# Glutamate synthase (NADH) (GS) in Drosophila melanogaster

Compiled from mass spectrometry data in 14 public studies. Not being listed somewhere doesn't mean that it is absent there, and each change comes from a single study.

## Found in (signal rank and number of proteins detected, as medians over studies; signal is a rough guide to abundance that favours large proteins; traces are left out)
head: no. 280 of 5300 (3 studies, 160 to 790)
testis: no. 470 of 5700 (1 study)
prepupa: no. 770 of 6900 (1 study)
midgut: no. 530 of 2400 (1 study)
whole body: no. 620 of 3100 (3 studies, 490 to 740)
S2R+ cells: no. 780 of 4200 (1 study)
larva: no. 920 of 5100 (2 studies, 770 to 1100)
S2 cells (Drosophila melanogaster with Cricket paralysis virus): no. 620 of 1400 (1 study)
S2 cells: no. 630 of 1400 (1 study)
flight muscle: no. 910 of 2200 (1 study)
embryo: no. 1100 of 1600 (1 study)

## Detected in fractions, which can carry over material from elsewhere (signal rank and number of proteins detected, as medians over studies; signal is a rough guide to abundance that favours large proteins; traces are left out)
L2-4 cells, cytoplasm: no. 580 of 3300 (1 study)
L2-4 cells, chromatin: no. 760 of 3400 (1 study)
L2-4 cells, soluble nuclear extract: no. 810 of 3800 (1 study)
L2-4 cells, membranes: no. 1000 of 3900 (1 study)